## NDUFA10 NADH dehydrogenase [ubiquinone] 1 alpha subcomplex subunit 10, mitochondrial, Chlorocebus sabaeus [A0A0D9R0Z4]

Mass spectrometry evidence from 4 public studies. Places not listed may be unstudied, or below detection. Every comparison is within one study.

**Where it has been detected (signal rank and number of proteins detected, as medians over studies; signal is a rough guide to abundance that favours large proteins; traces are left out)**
COS-7 cells; #2000 of 7900 (1 study)
Vero E6 cells (Chlorocebus sabaeus with Severe acute respiratory syndrome coronavirus 2); #1500 of 4400 (3 studies, 830 to 2300)
Vero E6 cells; #1600 of 5100 (2 studies, 730 to 2500)